Dhfr DHFR domain-containing protein, Cavia porcellus [H0VYF1]

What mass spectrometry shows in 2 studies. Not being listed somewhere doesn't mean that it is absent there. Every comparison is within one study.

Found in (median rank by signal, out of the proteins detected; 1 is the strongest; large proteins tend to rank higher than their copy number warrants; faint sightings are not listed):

- retina	rank 1100 of 6600 (1 study)
- sclera	rank 2200 of 6100 (1 study)
- choroid	rank 2600 of 6700 (1 study)

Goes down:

- left ventricle free wall of guinea pig hearts | aortic constriction plus isoproterenol heart failure vs sham control | 1.3-fold (n=4)